## ASS1 – Argininosuccinate synthase, Sus scrofa

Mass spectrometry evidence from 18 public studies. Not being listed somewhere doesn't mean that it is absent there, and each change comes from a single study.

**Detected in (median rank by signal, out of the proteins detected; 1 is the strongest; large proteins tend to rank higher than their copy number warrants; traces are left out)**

- kidney; no. 2 of 3300 (1 study)
- liver; no. 20 of 3700 (2 studies, 19 to 22)
- ileum; no. 180 of 3300 (1 study)
- pancreas; no. 270 of 6900 (1 study)
- jejunum; no. 260 of 3500 (1 study)
- distal colon; no. 410 of 3200 (1 study)
- pituitary gland; no. 850 of 6400 (1 study)
- jejunum; no. 510 of 1300 (1 study)
- glomerulus; no. 530 of 1400 (1 study)
- proximal colon; no. 1000 of 3500 (1 study)
- granulosa cells; no. 1500 of 3100 (1 study)
- caudate nucleus; no. 1900 of 5100 (1 study)
- duodenum; no. 1700 of 3500 (1 study)
- right ventricle; no. 2400 of 5000 (1 study)
- left atrium; no. 2400 of 5200 (1 study)
- left ventricle; no. 2400 of 5000 (1 study)
- right atrium; no. 2600 of 5200 (1 study)
- cecum; no. 2300 of 3500 (1 study)
- heart left ventricle; no. 2400 of 3500 (1 study)
- cerebral cortex; no. 2800 of 4600 (1 study)
- endometrium; no. 3300 of 5100 (1 study)
- pancreatic ductal organoids; no. 4400 of 8300 (1 study)
- lung; no. 3800 of 6100 (1 study)

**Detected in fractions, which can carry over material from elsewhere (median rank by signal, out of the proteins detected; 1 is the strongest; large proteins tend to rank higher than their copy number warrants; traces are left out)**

- kidney, cytosol; no. 2 of 1600 (1 study)
- liver, cytosol; no. 5 of 1300 (1 study)
- liver, microsomes; no. 31 of 1600 (1 study)
- liver, microsomes; no. 40 of 1800 (1 study)

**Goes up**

- 240 days vs 60 days of age, in backfat of Ningxiang barrow pigs: 1.7-fold (n=3)

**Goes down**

- PEDV infection vs uninfected control, in jejunum of 7-day-old piglets: 5.4-fold (n=7)

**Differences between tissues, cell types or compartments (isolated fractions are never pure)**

- jejunum vs proximal colon, in gastrointestinal mucus of adult pig: 1.3-fold higher (n=3)